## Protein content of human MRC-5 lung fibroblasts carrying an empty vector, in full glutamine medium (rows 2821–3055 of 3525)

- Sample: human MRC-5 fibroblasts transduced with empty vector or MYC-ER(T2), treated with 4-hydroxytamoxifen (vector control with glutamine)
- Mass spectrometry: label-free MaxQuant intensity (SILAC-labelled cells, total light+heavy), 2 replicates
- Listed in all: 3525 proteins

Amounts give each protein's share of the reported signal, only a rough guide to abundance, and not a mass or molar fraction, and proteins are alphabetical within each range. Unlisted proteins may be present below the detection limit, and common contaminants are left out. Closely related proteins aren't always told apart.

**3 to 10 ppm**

| gene | name |
| --- | --- |
| ABRAXAS2 | BRISC complex subunit Abraxas 2 |
| AGPAT3 | 1-acyl-sn-glycerol-3-phosphate acyltransferase gamma |
| AKAP11 | A-kinase anchor protein 11 |
| AKAP13 | A-kinase anchor protein 13 |
| AKAP9 | A-kinase anchor protein 9 |
| ANAPC4 | Anaphase-promoting complex subunit 4 |
| AP1S2 | AP-1 complex subunit sigma-2 |
| APIP | Methylthioribulose-1-phosphate dehydratase |
| AQR | RNA helicase aquarius |
| ARHGAP29 | Rho GTPase-activating protein 29 |
| ARL15 | ADP-ribosylation factor-like protein 15 |
| ATM | Serine-protein kinase ATM |
| AVEN | Cell death regulator Aven |
| BET1 | BET1 homolog |
| BORCS7 | BLOC-1-related complex subunit 7 |
| BPGM | Bisphosphoglycerate mutase |
| BPNT1 | 3'(2'),5'-bisphosphate nucleotidase 1 |
| C17orf75 | Protein Njmu-R1 |
| C3orf38 | Uncharacterized protein C3orf38 |
| CASP1/CARD16 | Caspase-1 |
| CASP4 | Caspase-4 |
| CAT | Catalase |
| CBS | Cystathionine beta-synthase |
| CCDC22 | Coiled-coil domain-containing protein 22 |
| CCDC93 | Coiled-coil domain-containing protein 93 |
| CCN1 | CCN family member 1 |
| CDH11 | Cadherin-11 |
| CDK12 | Cyclin-dependent kinase 12 |
| CDKAL1 | Threonylcarbamoyladenosine tRNA methylthiotransferase |
| CDYL | Chromodomain Y-like protein |
| CEP131 | Centrosomal protein of 131 kDa |
| CHURC1/FNTB | Protein Churchill |
| CIAO2B | Cytosolic iron-sulfur assembly component 2B |
| CLPP | ATP-dependent Clp protease proteolytic subunit, mitochondrial |
| CMTR1 | Cap-specific mRNA (nucleoside-2'-O-)-methyltransferase 1 |
| CNOT10 | CCR4-NOT transcription complex subunit 10 |
| CORO1A | Coronin-1A |
| CPSF1 | Cleavage and polyadenylation specificity factor subunit 1 |
| CPSF2 | Cleavage and polyadenylation specificity factor subunit 2 |
| CPT1A | Carnitine O-palmitoyltransferase 1, liver isoform |
| CSNK2B | Casein kinase II subunit beta |
| CTCF | Transcriptional repressor CTCF |
| CTPS2 | CTP synthase 2 |
| CUX1 | Homeobox protein cut-like 1 |
| CWC22 | Pre-mRNA-splicing factor CWC22 homolog |
| DCPS | m7GpppX diphosphatase |
| DDR2 | Discoidin domain-containing receptor 2 |
| DENND4C | DENN domain-containing protein 4C |
| DHPS | Deoxyhypusine synthase |
| DHX8 | ATP-dependent RNA helicase DHX8 |
| DNAJC2 | DnaJ homolog subfamily C member 2 |
| DYNC2H1 | Cytoplasmic dynein 2 heavy chain 1 |
| EDEM3 | ER degradation-enhancing alpha-mannosidase-like protein 3 |
| EDIL3 | EGF-like repeat and discoidin I-like domain-containing protein 3 |
| EIF2B4 | Translation initiation factor eIF2B subunit delta |
| EIF6 | Eukaryotic translation initiation factor 6 |
| ELMOD2 | ELMO domain-containing protein 2 |
| EZH2 | Histone-lysine N-methyltransferase EZH2 |
| FAHD1 | Oxaloacetate tautomerase FAHD1, mitochondrial |
| FAHD2A/FAHD2B | Oxaloacetate tautomerase FAHD2A, mitochondrial |
| FAM91A1 | Protein FAM91A1 |
| FBLN1 | Fibulin-1 |
| FBXO22 | F-box only protein 22 |
| FILIP1L | Filamin A-interacting protein 1-like |
| FLYWCH2/FLYWCH1 | FLYWCH family member 2 |
| FMNL3 | Formin-like protein 3 |
| GABPA | GA-binding protein alpha chain |
| GAPVD1 | GTPase-activating protein and VPS9 domain-containing protein 1 |
| GATAD2A | Transcriptional repressor p66-alpha |
| GGA2 | ADP-ribosylation factor-binding protein GGA2 |
| GIT1 | ARF GTPase-activating protein GIT1 |
| GOLGA5 | Golgin subfamily A member 5 |
| GPHN | Gephyrin |
| GPSM1 | G-protein-signaling modulator 1 |
| GSR | Glutathione reductase, mitochondrial |
| GTF2F2 | General transcription factor IIF subunit 2 |
| HMGCS1 | Hydroxymethylglutaryl-CoA synthase, cytoplasmic |
| HSD17B10 | 3-hydroxyacyl-CoA dehydrogenase type-2 |
| HSDL2 | Hydroxysteroid dehydrogenase-like protein 2 |
| HSPE1-MOB4 | 10 kDa heat shock protein, mitochondrial |
| IFIT5 | Interferon-induced protein with tetratricopeptide repeats 5 |
| IFT81 | Intraflagellar transport protein 81 homolog |
| INTS3 | Integrator complex subunit 3 |
| INTS4 | Integrator complex subunit 4 |
| ITSN2 | Intersectin-2 |
| JUP | Junction plakoglobin |
| KIAA1143 | Uncharacterized protein KIAA1143 |
| KIF13A | Kinesin-like protein KIF13A |
| KIF20A | Kinesin-like protein KIF20A |
| KRAS | GTPase KRas |
| LACTB2 | Endoribonuclease LACTB2 |
| LANCL2 | LanC-like protein 2 |
| LEMD3 | Inner nuclear membrane protein Man1 |
| LIG4 | DNA ligase 4 |
| LNPEP | Leucyl-cystinyl aminopeptidase |
| LPCAT2 | Lysophosphatidylcholine acyltransferase 2 |
| LUC7L3 | Luc7-like protein 3 |
| LYAR | Cell growth-regulating nucleolar protein |
| MAIP1 | m-AAA protease-interacting protein 1, mitochondrial |
| MAP4K5 | Mitogen-activated protein kinase kinase kinase kinase 5 |
| MBD2 | Methyl-CpG-binding domain protein 2 |
| MCAM | Cell surface glycoprotein MUC18 |
| MED22 | Mediator of RNA polymerase II transcription subunit 22 |
| METTL1 | tRNA (guanine-N(7)-)-methyltransferase |
| METTL9 | Protein-L-histidine N-pros-methyltransferase |
| MIA2/CTAGE1 | Melanoma inhibitory activity protein 2 |
| MICU2 | Calcium uptake protein 2, mitochondrial |
| MIEN1 | Migration and invasion enhancer 1 |
| MINPP1 | Multiple inositol polyphosphate phosphatase 1 |
| MKRN2 | E3 ubiquitin-protein ligase makorin-2 |
| MLH1 | DNA mismatch repair protein Mlh1 |
| MLLT1 | Protein ENL |
| MORC3 | MORC family CW-type zinc finger protein 3 |
| MORF4L1 | Mortality factor 4-like protein 1 |
| MPHOSPH6 | M-phase phosphoprotein 6 |
| MRFAP1 | MORF4 family-associated protein 1 |
| MTMR2 | Phosphatidylinositol-3,5-bisphosphate 3-phosphatase MTMR2 |
| NAV1 | Neuron navigator 1 |
| NDUFA2 | NADH dehydrogenase [ubiquinone] 1 alpha subcomplex subunit 2 |
| NDUFB11 | NADH dehydrogenase [ubiquinone] 1 beta subcomplex subunit 11, mitochondrial |
| NDUFB5 | NADH dehydrogenase [ubiquinone] 1 beta subcomplex subunit 5, mitochondrial |
| NDUFC2 | NADH dehydrogenase [ubiquinone] 1 subunit C2 |
| NECAP2 | Adaptin ear-binding coat-associated protein 2 |
| NFKB1 | Nuclear factor NF-kappa-B p105 subunit |
| NFYC | Nuclear transcription factor Y subunit gamma |
| NME7 | Nucleoside diphosphate kinase homolog 7 |
| NT5DC3 | 5'-nucleotidase domain-containing protein 3 |
| OGDH | 2-oxoglutarate dehydrogenase complex component E1 |
| OGFR | Opioid growth factor receptor |
| OSBPL9 | Oxysterol-binding protein-related protein 9 |
| OSGEP | tRNA N6-adenosine threonylcarbamoyltransferase |
| PAIP1 | Polyadenylate-binding protein-interacting protein 1 |
| PAK1 | Serine/threonine-protein kinase PAK 1 |
| PALS2 | Protein PALS2 |
| PATL1 | Protein PAT1 homolog 1 |
| PCYT2 | Ethanolamine-phosphate cytidylyltransferase |
| PDE4DIP | Myomegalin |
| PDIA5 | Protein disulfide-isomerase A5 |
| PHF6 | PHD finger protein 6 |
| PIGK | GPI-anchor transamidase |
| PINX1 | PIN2/TERF1-interacting telomerase inhibitor 1 |
| PKD2 | Polycystin-2 |
| PMVK | Phosphomevalonate kinase |
| PNO1 | RNA-binding protein PNO1 |
| PNPLA6 | Patatin-like phospholipase domain-containing protein 6 |
| POGLUT2 | Protein O-glucosyltransferase 2 |
| POLR1D | DNA-directed RNA polymerases I and III subunit RPAC2 |
| PON2 | Serum paraoxonase/arylesterase 2 |
| PPFIA1 | Liprin-alpha-1 |
| PPP3CC | Serine/threonine-protein phosphatase 2B catalytic subunit gamma isoform |
| PPWD1 | Peptidylprolyl isomerase domain and WD repeat-containing protein 1 |
| PRKAB1 | 5'-AMP-activated protein kinase subunit beta-1 |
| PRPF38A | Pre-mRNA-splicing factor 38A |
| PSME3IP1 | PSME3-interacting protein |
| PTDSS1 | Phosphatidylserine synthase 1 |
| PTPN2 | Tyrosine-protein phosphatase non-receptor type 2 |
| PXDN | Peroxidasin homolog |
| RAB12 | Ras-related protein Rab-12 |
| RAB4A | Ras-related protein Rab-4A |
| RAB4B | Ras-related protein Rab-4B |
| RABEP2 | Rab GTPase-binding effector protein 2 |
| RABGGTA | Geranylgeranyl transferase type-2 subunit alpha |
| RANBP6 | Ran-binding protein 6 |
| RANBP9 | Ran-binding protein 9 |
| RBM6 | RNA-binding protein 6 |
| REXO4 | RNA exonuclease 4 |
| RFC1 | Replication factor C subunit 1 |
| RHOT1 | Mitochondrial Rho GTPase 1 |
| RIC8A | Chaperone Ric-8A |
| RIGI | Antiviral innate immune response receptor RIG-I |
| RIN1 | Ras and Rab interactor 1 |
| RIPK1 | Receptor-interacting serine/threonine-protein kinase 1 |
| RIPOR1 | Rho family-interacting cell polarization regulator 1 |
| RNF181 | E3 ubiquitin-protein ligase RNF181 |
| RNF214 | RING finger protein 214 |
| RP2 | Protein XRP2 |
| RPA3 | Replication protein A 14 kDa subunit |
| RRM2B | Ribonucleoside-diphosphate reductase subunit M2 B |
| RTF2 | Replication termination factor 2 |
| RUFY3 | Protein RUFY3 |
| SCAMP1 | Secretory carrier-associated membrane protein 1 |
| SF3B5 | Splicing factor 3B subunit 5 |
| SIPA1L3 | Signal-induced proliferation-associated 1-like protein 3 |
| SKA3 | Spindle and kinetochore-associated protein 3 |
| SLBP | Histone RNA hairpin-binding protein |
| SLC25A1 | Tricarboxylate transport protein, mitochondrial |
| SLC33A1 | Acetyl-coenzyme A transporter 1 |
| SLC4A1AP | Kanadaptin |
| SLC7A1 | High affinity cationic amino acid transporter 1 |
| SMARCD3 | SWI/SNF-related matrix-associated actin-dependent regulator of chromatin subfamily D member 3 |
| SMIM12 | Small integral membrane protein 12 |
| SPECC1 | Cytospin-B |
| SPRYD7 | SPRY domain-containing protein 7 |
| STAMBPL1 | AMSH-like protease |
| STEAP3 | Metalloreductase STEAP3 |
| STOM | Stomatin |
| SURF6 | Surfeit locus protein 6 |
| TAOK1 | Serine/threonine-protein kinase TAO1 |
| TASOR | Protein TASOR |
| TDP1 | Tyrosyl-DNA phosphodiesterase 1 |
| TFCP2/TFCP2L1 | Alpha-globin transcription factor CP2 |
| TFIP11 | Tuftelin-interacting protein 11 |
| TGFBI | Transforming growth factor-beta-induced protein ig-h3 |
| TLN2 | Talin-2 |
| TMEM209 | Transmembrane protein 209 |
| TOX4/TOX3 | TOX high mobility group box family member 4 |
| TRADD | Tumor necrosis factor receptor type 1-associated DEATH domain protein |
| TRAPPC2L | Trafficking protein particle complex subunit 2-like protein |
| TRIM22 | E3 ubiquitin-protein ligase TRIM22 |
| TRIP10 | Cdc42-interacting protein 4 |
| TRIP4 | Activating signal cointegrator 1 |
| TRMT10C | tRNA methyltransferase 10 homolog C |
| TTK | Dual specificity protein kinase TTK |
| TUT7 | Terminal uridylyltransferase 7 |
| UBFD1 | Ubiquitin domain-containing protein UBFD1 |
| USP16 | Ubiquitin carboxyl-terminal hydrolase 16 |
| VTI1B | Vesicle transport through interaction with t-SNAREs homolog 1B |
| WDR46 | WD repeat-containing protein 46 |
| WIZ | Protein Wiz |
| WTAP | Pre-mRNA-splicing regulator WTAP |
| YTHDF1 | YTH domain-containing family protein 1 |
| ZC3HC1 | Zinc finger C3HC-type protein 1 |
| ZDHHC17 | Palmitoyltransferase ZDHHC17 |
| ZFYVE1 | Zinc finger FYVE domain-containing protein 1 |
| ZNF330 | Zinc finger protein 330 |
| ZZEF1 | Zinc finger ZZ-type and EF-hand domain-containing protein 1 |

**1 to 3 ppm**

| gene | name |
| --- | --- |
| COA3 | Cytochrome c oxidase assembly factor 3 homolog, mitochondrial |
| DDRGK1 | DDRGK domain-containing protein 1 |
| KLC2 | Kinesin light chain 2 |
| NBN | Nibrin |
| NEPRO | Nucleolus and neural progenitor protein |
| RARS2 | Probable arginine--tRNA ligase, mitochondrial |
| RBM10 | RNA-binding protein 10 |
| TAMM41 | Phosphatidate cytidylyltransferase, mitochondrial |
| VAT1L | Synaptic vesicle membrane protein VAT-1 homolog-like |